Title: Heterochromatin protein 1-binding protein 3-like (H1B) in Salmo salar [B5X1W1]

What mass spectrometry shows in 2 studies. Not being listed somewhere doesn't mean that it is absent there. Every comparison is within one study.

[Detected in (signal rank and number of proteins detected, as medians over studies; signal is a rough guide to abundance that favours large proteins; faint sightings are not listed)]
- pituitary gland | no. 780 of 9400 (1 study)
- telencephalon | no. 860 of 9700 (1 study)
- skin mucus | no. 330 of 860 (1 study)
- cerebellum | no. 2100 of 9300 (1 study)
- optic tectum | no. 2100 of 9400 (1 study)
- medulla oblongata | no. 6000 of 9100 (1 study)